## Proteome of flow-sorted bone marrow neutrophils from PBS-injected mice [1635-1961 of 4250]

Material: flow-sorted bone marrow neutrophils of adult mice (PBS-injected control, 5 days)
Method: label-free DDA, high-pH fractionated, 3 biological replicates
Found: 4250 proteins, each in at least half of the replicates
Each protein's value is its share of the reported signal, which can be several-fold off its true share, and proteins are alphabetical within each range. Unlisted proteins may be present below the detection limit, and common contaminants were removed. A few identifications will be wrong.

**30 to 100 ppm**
Aak1, AP2-associated protein kinase 1 [Q3UHJ0]
Abcf2, ATP-binding cassette sub-family F member 2 [Q99LE6]
Abraxas2, BRISC complex subunit Abraxas 2 [Q3TCJ1]
Acadm, Medium-chain specific acyl-CoA dehydrogenase, mitochondrial [P45952]
Acot1, Acyl-coenzyme A thioesterase 1 [O55137]
Acp1, Low molecular weight phosphotyrosine protein phosphatase [Q9D358]
Adap1, ArfGAP with dual PH domains 1 [E9PY16]
Adgrg3, Adhesion G protein-coupled receptor G3 [Q8R0T6]
Adissp, Adipose-secreted signaling protein [Q9D1K7]
Ahctf1, Protein ELYS [Q8CJF7]
Ahcyl1, S-adenosylhomocysteine hydrolase-like protein 1 [Q80SW1]
Aimp1, Aminoacyl tRNA synthase complex-interacting multifunctional protein 1 [P31230]
Akt1, RAC-alpha serine/threonine-protein kinase [P31750]
Aldh1b1, Aldehyde dehydrogenase X, mitochondrial [Q9CZS1]
Ano6, Anoctamin-6 [Q6P9J9]
Anp32b, Acidic leucine-rich nuclear phosphoprotein 32 family member B [Q9EST5]
Anp32e, Acidic leucine-rich nuclear phosphoprotein 32 family member E [P97822]
Ap3m1, AP-3 complex subunit mu-1 [Q9JKC8]
Ap3s1, AP-3 complex subunit sigma-1 [Q9DCR2]
Arfgap1, ADP-ribosylation factor GTPase-activating protein 1 [Q9EPJ9]
Arfgap2, ADP-ribosylation factor GTPase-activating protein 2 [Q99K28]
Arhgef18, Rho guanine nucleotide exchange factor 18 [Q6P9R4]
Arid1a, AT-rich interactive domain-containing protein 1A [A2BH40]
Arih1, E3 ubiquitin-protein ligase ARIH1 [Q9Z1K5]
Arl1, ADP-ribosylation factor-like protein 1 [P61211]
Arl6ip5, PRA1 family protein 3 [Q8R5J9]
Arl8a, ADP-ribosylation factor-like protein 8A [Q8VEH3]
Armc8, Armadillo repeat-containing protein 8 [Q9DBR3]
Arpc1a, Actin-related protein 2/3 complex subunit 1A [Q9R0Q6]
As3mt, Arsenite methyltransferase [Q91WU5]
Asns, Asparagine synthetase [glutamine-hydrolyzing] [Q61024]
Aspscr1, Tether containing UBX domain for GLUT4 [Q8VBT9]
Ass1, Argininosuccinate synthase [P16460]
Atp5if1, ATPase inhibitor, mitochondrial [O35143]
Brcc3, Lys-63-specific deubiquitinase BRCC36 [P46737]
Bri3bp, BRI3-binding protein [Q8BXV2]
Btf3, Transcription factor BTF3 [Q64152]
Btf3l4, Transcription factor BTF3 homolog 4 [Q9CQH7]
C1qbp, Complement component 1 Q subcomponent-binding protein, mitochondrial [O35658]
Casp7, Caspase-7 [P97864]
Cc2d1b, Coiled-coil and C2 domain-containing protein 1B [Q8BRN9]
Ccdc124, Coiled-coil domain-containing protein 124 [Q9D8X2]
Cd82, CD82 antigen [P40237]
Cdc40, Pre-mRNA-processing factor 17 [Q9DC48]
Cebpe, CCAAT/enhancer-binding protein epsilon [Q6PZD9]
Cggbp1, CGG triplet repeat-binding protein 1 [Q8BHG9]
Cherp, Calcium homeostasis endoplasmic reticulum protein [Q8CGZ0]
Chp1, Calcineurin B homologous protein 1 [P61022]
Coasy, Bifunctional coenzyme A synthase [Q9DBL7]
Cops3, COP9 signalosome complex subunit 3 [O88543]
Cops5, COP9 signalosome complex subunit 5 [O35864]
Cops6, COP9 signalosome complex subunit 6 [O88545]
Cpsf1, Cleavage and polyadenylation specificity factor subunit 1 [Q9EPU4]
Cpsf3, Cleavage and polyadenylation specificity factor subunit 3 [Q9QXK7]
Cpt2, Carnitine O-palmitoyltransferase 2, mitochondrial [P52825]
Creg1, Protein CREG1 [O88668]
Crnkl1, Crooked neck-like protein 1 [P63154]
Crot, Peroxisomal carnitine O-octanoyltransferase [Q9DC50]
Csf2ra, Granulocyte-macrophage colony-stimulating factor receptor subunit alpha [Q00941]
Csnk2b, Casein kinase II subunit beta [P67871]
Cstf1, Cleavage stimulation factor subunit 1 [Q99LC2]
Cstf3, Cleavage stimulation factor subunit 3 [Q99LI7]
Ctbp2, C-terminal-binding protein 2 [P56546]
Ctcf, Transcriptional repressor CTCF [Q61164]
Ctsz, Cathepsin Z [Q9WUU7]
Cul4b, Cullin-4B [A2A432]
Cul5, Cullin-5 [Q9D5V5]
Cyb5r3, NADH-cytochrome b5 reductase 3 [Q9DCN2]
Czib, CXXC motif containing zinc binding protein [Q8BHG2]
Daglb, Diacylglycerol lipase-beta [Q91WC9]
Dazap1, DAZ-associated protein 1 [Q9JII5]
Dctn4, Dynactin subunit 4 [Q8CBY8]
Ddx3y, ATP-dependent RNA helicase DDX3Y [Q62095]
Dhrs9, Dehydrogenase/reductase SDR family member 9 [Q58NB6]
Dhx29, ATP-dependent RNA helicase DHX29 [Q6PGC1]
Dip2b, Disco-interacting protein 2 homolog B [Q3UH60]
Dnajc3, DnaJ homolog subfamily C member 3 [Q91YW3]
Drg2, Developmentally-regulated GTP-binding protein 2 [Q9QXB9]
Eefsec, Selenocysteine-specific elongation factor [Q9JHW4]
Ehbp1l1, EH domain-binding protein 1-like protein 1 [Q99MS7]
Ehd4, EH domain-containing protein 4 [Q9EQP2]
Eif3k, Eukaryotic translation initiation factor 3 subunit K [Q9DBZ5]
Elob, Elongin-B [P62869]
Emc1, ER membrane protein complex subunit 1 [Q8C7X2]
Emilin2, EMILIN-2 [Q8K482]
Eml4, Echinoderm microtubule-associated protein-like 4 [Q3UMY5]
Epb41, Protein 4.1 [P48193]
Etfdh, Electron transfer flavoprotein-ubiquinone oxidoreductase, mitochondrial [Q921G7]
Exoc1, Exocyst complex component 1 [Q8R3S6]
Exoc2, Exocyst complex component 2 [Q9D4H1]
Exoc3, Exocyst complex component 3 [Q6KAR6]
Exoc6, Exocyst complex component 6 [Q8R313]
Exoc7, Exocyst complex component 7 [O35250]
Faf1, FAS-associated factor 1 [P54731]
Fam98b, Protein FAM98B [Q80VD1]
Fcho2, F-BAR domain only protein 2 [Q3UQN2]
Fhl3, Four and a half LIM domains protein 3 [Q9R059]
Fhod1, FH1/FH2 domain-containing protein 1 [Q6P9Q4]
Fkbp2, Peptidyl-prolyl cis-trans isomerase FKBP2 [P45878]
Fpr1, fMet-Leu-Phe receptor [P33766]
Frg1, Protein FRG1 [P97376]
Galc, Galactocerebrosidase [P54818]
Gatad2a, Transcriptional repressor p66 alpha [Q8CHY6]
Gga1, ADP-ribosylation factor-binding protein GGA1 [Q8R0H9]
Gk, Glycerol kinase [Q64516]
Glrx, Glutaredoxin-1 [Q9QUH0]
Gmds, GDP-mannose 4,6 dehydratase [Q8K0C9]
Gmpr2, GMP reductase 2 [Q99L27]
Golga3, Golgin subfamily A member 3 [P55937]
Golgb1, Golgin B1 [E9QAH1]
Gorasp2, Golgi reassembly-stacking protein 2 [Q99JX3]
Gphn, Gephyrin [Q8BUV3]
Gps1, COP9 signalosome complex subunit 1 [Q99LD4]
Grhpr, Glyoxylate reductase/hydroxypyruvate reductase [Q91Z53]
Gtf2f2, General transcription factor IIF subunit 2 [Q8R0A0]
H1-0, Histone H1.0 [P10922]
Hectd1, E3 ubiquitin-protein ligase HECTD1 [Q69ZR2]
Hectd3, E3 ubiquitin-protein ligase HECTD3 [Q3U487]
Hgs, Hepatocyte growth factor-regulated tyrosine kinase substrate [Q99LI8]
Hnrnph2, Heterogeneous nuclear ribonucleoprotein H2 [P70333]
Hpx, Hemopexin [Q91X72]
Hsdl1, Inactive hydroxysteroid dehydrogenase-like protein 1 [Q8BTX9]
Hsdl2, Hydroxysteroid dehydrogenase-like protein 2 [Q2TPA8]
Htt, Huntingtin [P42859]
Iars2, Isoleucine--tRNA ligase, mitochondrial [Q8BIJ6]
Idh3b, Isocitrate dehydrogenase [Q91VA7]
Ik, Protein Red [Q9Z1M8]
Ikbkb, Inhibitor of nuclear factor kappa-B kinase subunit beta [O88351]
Ikzf1, DNA-binding protein Ikaros [Q03267]
Il1rn, Interleukin-1 receptor antagonist protein [P25085]
Inhba, Inhibin beta A chain [Q04998]
Ints3, Integrator complex subunit 3 [Q7TPD0]
Ipo9, Importin-9 [Q91YE6]
Irak4, Interleukin-1 receptor-associated kinase 4 [Q8R4K2]
Itgb1, Integrin beta-1 [P09055]
Itm2b, Integral membrane protein 2B [O89051]
Jak1, Tyrosine-protein kinase JAK1 [P52332]
Kdm1a, Lysine-specific histone demethylase 1A [Q6ZQ88]
Kif21b, Kinesin-like protein KIF21B [Q9QXL1]
Kif2a, Kinesin-like protein KIF2A [P28740]
Klc4, Kinesin light chain 4 [Q9DBS5]
Kntc1, Kinetochore-associated protein 1 [Q8C3Y4]
Lancl2, LanC-like protein 2 [Q9JJK2]
Lap3, Cytosol aminopeptidase [Q9CPY7]
Larp7, La-related protein 7 [Q05CL8]
Letm1, Mitochondrial proton/calcium exchanger protein [Q9Z2I0]
Lgals1, Galectin-1 [P16045]
Lgals9, Galectin-9 [O08573]
Lnpk, Endoplasmic reticulum junction formation protein lunapark [Q7TQ95]
Lpcat1, Lysophosphatidylcholine acyltransferase 1 [Q3TFD2]
Lsm14a, Protein LSM14 homolog A [Q8K2F8]
Lsm2, U6 snRNA-associated Sm-like protein LSm2 [O35900]
Lypla2, Acyl-protein thioesterase 2 [Q9WTL7]
M6pr, Cation-dependent mannose-6-phosphate receptor [P24668]
Manba, Beta-mannosidase [Q8K2I4]
Map1s, Microtubule-associated protein 1S [Q8C052]
Metap1, Methionine aminopeptidase 1 [Q8BP48]
Mfsd10, Major facilitator superfamily domain-containing protein 10 [Q9D2V8]
Micu2, Calcium uptake protein 2, mitochondrial [Q8CD10]
Mob2, MOB kinase activator 2 [Q8VI63]
Mospd2, Motile sperm domain-containing protein 2 [Q9CWP6]
Mpi, Mannose-6-phosphate isomerase [Q924M7]
Mri1, Methylthioribose-1-phosphate isomerase [Q9CQT1]
Msh6, DNA mismatch repair protein Msh6 [P54276]
Nae1, NEDD8-activating enzyme E1 regulatory subunit [Q8VBW6]
Napg, Gamma-soluble NSF attachment protein [Q9CWZ7]
Napsa, Napsin-A [O09043]
Ncaph, Condensin complex subunit 2 [Q8C156]
Ncor1, Nuclear receptor corepressor 1 [Q60974]
Ndufv1, NADH dehydrogenase [ubiquinone] flavoprotein 1, mitochondrial [Q91YT0]
Nedd9, Enhancer of filamentation 1 [O35177]
Nelfb, Negative elongation factor B [Q8C4Y3]
Nin, Ninein [Q61043]
Nipbl, Nipped-B-like protein [Q6KCD5]
Nisch, Nischarin [Q80TM9]
Nmes1, Normal mucosa of esophagus-specific gene 1 protein [Q810Q5]
Nrm, Nurim [Q8VC65]
Nsdhl, Sterol-4-alpha-carboxylate 3-dehydrogenase, decarboxylating [Q9R1J0]
Nucks1, Nuclear ubiquitous casein and cyclin-dependent kinase substrate 1 [Q80XU3]
Nup160, Nuclear pore complex protein Nup160 [Q9Z0W3]
Ogfr, Opioid growth factor receptor [Q99PG2]
Optn, Optineurin [Q8K3K8]
Oxct1, Succinyl-CoA:3-ketoacid coenzyme A transferase 1, mitochondrial [Q9D0K2]
Pabpc4, Polyadenylate-binding protein [A3KFU5]
Pag1, Phosphoprotein associated with glycosphingolipid-enriched microdomains 1 [Q3U1F9]
Pcmt1, Protein-L-isoaspartate(D-aspartate) O-methyltransferase [P23506]
Pdpk1, 3-phosphoinositide-dependent protein kinase 1 [Q9Z2A0]
Phf5a, PHD finger-like domain-containing protein 5A [P83870]
Phkb, Phosphorylase b kinase regulatory subunit beta [Q7TSH2]
Phkg2, Phosphorylase b kinase gamma catalytic chain, liver/testis isoform [Q9DB30]
Picalm, Phosphatidylinositol-binding clathrin assembly protein [Q7M6Y3]
Pik3ap1, Phosphoinositide 3-kinase adapter protein 1 [Q9EQ32]
Pik3cd, Phosphatidylinositol 4,5-bisphosphate 3-kinase catalytic subunit delta isoform [O35904]
Pip4k2a, Phosphatidylinositol 5-phosphate 4-kinase type-2 alpha [O70172]
Pitpnm1, Membrane-associated phosphatidylinositol transfer protein 1 [O35954]
Pld1, Phospholipase D1 [Q9Z280]
Plrg1, Pleiotropic regulator 1 [Q922V4]
Pold1, DNA polymerase delta catalytic subunit [P52431]
Polr2c, DNA-directed RNA polymerase II subunit RPB3 [P97760]
Ppm1f, Protein phosphatase 1F [Q8CGA0]
Ppp4r3a, Serine/threonine-protein phosphatase 4 regulatory subunit 3A [Q6P2K6]
Prkar2b, cAMP-dependent protein kinase type II-beta regulatory subunit [P31324]
Prpf3, U4/U6 small nuclear ribonucleoprotein Prp3 [Q922U1]
Prpf31, U4/U6 small nuclear ribonucleoprotein Prp31 [Q8CCF0]
Prpf4, U4/U6 small nuclear ribonucleoprotein Prp4 [Q9DAW6]
Prune1, Exopolyphosphatase PRUNE1 [Q8BIW1]
Psat1, Phosphoserine aminotransferase [Q99K85]
Psmd9, 26S proteasome non-ATPase regulatory subunit 9 [Q9CR00]
Pten, Phosphatidylinositol 3,4,5-trisphosphate 3-phosphatase and dual-specificity protein phosphatase PTEN [O08586]
Ptpn7, Tyrosine-protein phosphatase non-receptor type 7 [Q8BUM3]
Qdpr, Dihydropteridine reductase [Q8BVI4]
Rab3gap1, Rab3 GTPase-activating protein catalytic subunit [Q80UJ7]
Rab43, Ras-related protein Rab-43 [Q8CG50]
Rad23b, UV excision repair protein RAD23 homolog B [P54728]
Rala, Ras-related protein Ral-A [P63321]
Ralb, Ras-related protein Ral-B [Q9JIW9]
Ranbp9, Ran-binding protein 9 [P69566]
Rapgef6, Rap guanine nucleotide exchange factor (GEF) 6 [Q5NCJ0]
Rasa2, Ras GTPase-activating protein 2 [P58069]
Rasgrp4, RAS guanyl-releasing protein 4 [Q8BTM9]
Rbm15, RNA-binding protein 15 [Q0VBL3]
Rbm17, Splicing factor 45 [Q8JZX4]
Rbm27, RNA-binding protein 27 [Q5SFM8]
Reps1, RalBP1-associated Eps domain-containing protein 1 [O54916]
Rfc2, Replication factor C subunit 2 [Q9WUK4]
Rfc4, Replication factor C subunit 4 [Q99J62]
Ripk3, Receptor-interacting serine/threonine-protein kinase 3 [Q9QZL0]
Rnf40, E3 ubiquitin-protein ligase BRE1B [Q3U319]
Rnmt, mRNA cap guanine-N(7) methyltransferase [Q9D0L8]
Rnps1, RNA-binding protein with serine-rich domain 1 [Q99M28]
Rpl19, Large ribosomal subunit protein eL19 [P84099]
Rpl38, Large ribosomal subunit protein eL38 [Q9JJI8]
Rplp2, Large ribosomal subunit protein P2 [P99027]
Rps19, Small ribosomal subunit protein eS19 [Q9CZX8]
Rps21, Small ribosomal subunit protein eS21 [Q9CQR2]
Rps28, Small ribosomal subunit protein eS28 [P62858]
Rps6ka5, Ribosomal protein S6 kinase alpha-5 [Q8C050]
Rraga/Rragb, Ras-related GTP-binding protein A [Q80X95]
Rragc, Ras-related GTP-binding protein C [Q99K70]
RtcA, RNA 3'-terminal phosphate cyclase [Q9D7H3]
Rufy1, RUN and FYVE domain-containing protein 1 [Q8BIJ7]
Safb2, Scaffold attachment factor B2 [Q80YR5]
Samm50, Sorting and assembly machinery component 50 homolog [Q8BGH2]
Sap18, Histone deacetylase complex subunit SAP18 [O55128]
Sar1b, Small COPII coat GTPase SAR1B [Q9CQC9]
Sbf1, Myotubularin-related protein 5 [Q6ZPE2]
Scyl2, SCY1-like protein 2 [Q8CFE4]
Sdcbp, Syntenin-1 [O08992]
Sdf2l1, Stromal cell-derived factor 2-like protein 1 [Q9ESP1]
Sec11c, Signal peptidase complex catalytic subunit SEC11C [Q9D8V7]
Sec23a, Protein transport protein Sec23A [Q01405]
Sec62, Translocation protein SEC62 [Q8BU14]
Sec63, Translocation protein SEC63 homolog [Q8VHE0]
Selenoo, Protein adenylyltransferase SelO, mitochondrial [Q9DBC0]
Sephs1, Selenide, water dikinase 1 [Q8BH69]
Septin1, Septin-1 [P42209]
Sf3a2, Splicing factor 3A subunit 2 [Q62203]
Sf3b4, Splicing factor 3B subunit 4 [Q8QZY9]
Sfxn1, Sideroflexin-1 [Q99JR1]
Sh3gl1, Endophilin-A2 [Q62419]
Shcbp1, SHC SH2 domain-binding protein 1 [Q9Z179]
Siglec12, Sialic acid-binding Ig-like lectin 12 [Q91Y57]
Sirt2, NAD-dependent protein deacetylase sirtuin-2 [Q8VDQ8]
Sirt7, NAD-dependent protein deacetylase sirtuin-7 [Q8BKJ9]
Skic8, Superkiller complex protein 8 [Q9ERF3]
Slmap, Sarcolemmal membrane-associated protein [Q3URD3]
Sltm, SAFB-like transcription modulator [Q8CH25]
Smarcb1, SWI/SNF-related matrix-associated actin-dependent regulator of chromatin subfamily B member 1 [Q9Z0H3]
Smarcc1, SWI/SNF complex subunit SMARCC1 [P97496]
Smpdl3a, Cyclic GMP-AMP phosphodiesterase SMPDL3A [P70158]
Snap29, Synaptosomal-associated protein 29 [Q9ERB0]
Snx27, Sorting nexin-27 [Q3UHD6]
Sp140, Sp140 nuclear body protein [Q6NSQ5]
Specc1, Cytospin-B [Q5SXY1]
Sptlc2, Serine palmitoyltransferase 2 [P97363]
Srgap2, SLIT-ROBO Rho GTPase-activating protein 2 [Q91Z67]
Srsf5, Serine/arginine-rich splicing factor 5 [O35326]
Stk17b, Serine/threonine-protein kinase 17B [Q8BG48]
Stxbp3, Syntaxin-binding protein 3 [Q60770]
Suclg2, Succinate--CoA ligase [GDP-forming] subunit beta, mitochondrial [Q9Z2I8]
Sumo1, Small ubiquitin-related modifier 1 [P63166]
Surf4, Surfeit locus protein 4 [Q64310]
Swap70, Switch-associated protein 70 [Q6A028]
Sympk, Symplekin [Q80X82]
Syne3, Nesprin-3 [Q4FZC9]
Tbc1d2, TBC1 domain family member 2A [B1AVH7]
Tbc1d2b, TBC1 domain family member 2B [Q3U0J8]
Tbc1d8, TBC1 domain family member 8 [Q9Z1A9]
Tbk1, Serine/threonine-protein kinase TBK1 [Q9WUN2]
Tbl1xr1, F-box-like/WD repeat-containing protein TBL1XR1 [Q8BHJ5]
Tfip11, Tuftelin-interacting protein 11 [Q9ERA6]
Themis2, Protein THEMIS2 [Q91YX0]
Thoc2, THO complex subunit 2 [B1AZI6]
Tmed7, Transmembrane emp24 domain-containing protein 7 [E9Q7G1]
Tmed9, Transmembrane emp24 domain-containing protein 9 [Q99KF1]
Tnfaip2, Tumor necrosis factor alpha-induced protein 2 [Q61333]
Tomm40, Mitochondrial import receptor subunit TOM40 homolog [Q9QYA2]
Tram1, Translocating chain-associated membrane protein 1 [Q91V04]
Trappc11, Trafficking protein particle complex subunit 11 [B2RXC1]
Trem3, Triggering receptor expressed on myeloid cells 3 [Q9JKE1]
Tsg101, Tumor susceptibility gene 101 protein [Q61187]
Tsnax, Translin-associated protein X [Q9QZE7]
Tspan14, Tetraspanin-14 [Q8QZY6]
Twf1, Twinfilin-1 [Q91YR1]
Ubap2l, Ubiquitin-associated protein 2-like [Q80X50]
Ube2n, Ubiquitin-conjugating enzyme E2 N [P61089]
Ubtf, Nucleolar transcription factor 1 [P25976]
Uchl3/Uchl4, Ubiquitin carboxyl-terminal hydrolase isozyme L3 [Q9JKB1]
Ugt1a7, UDP-glucuronosyltransferase 1A7 [Q6ZQM8]
Vdac3, Non-selective voltage-gated ion channel VDAC3 [Q60931]
Vps26a, Vacuolar protein sorting-associated protein 26A [P40336]
Vps35l, VPS35 endosomal protein-sorting factor-like [Q8BWQ6]
Wapl, Wings apart-like protein homolog [Q65Z40]
Washc4, WASH complex subunit 4 [Q3UMB9]
Washc5, WASH complex subunit 5 [Q8C2E7]
Wbp11, WW domain-binding protein 11 [Q923D5]
Wdr26, WD repeat-containing protein 26 [Q8C6G8]
Wdr5, WD repeat-containing protein 5 [P61965]
Wdr82, WD repeat-containing protein 82 [Q8BFQ4]
Xab2, Pre-mRNA-splicing factor SYF1 [Q9DCD2]
Ythdf2, YTH domain-containing family protein 2 [Q91YT7]
Yy1, Transcriptional repressor protein YY1 [Q00899]
Zc3h11a, Zinc finger CCCH domain-containing protein 11A [Q6NZF1]
Zc3h18, Zinc finger CCCH domain-containing protein 18 [Q0P678]
Zcchc8, Zinc finger CCHC domain-containing protein 8 [Q9CYA6]
Zfr, Zinc finger RNA-binding protein [O88532]
Znf638, Zinc finger protein 638 [Q61464]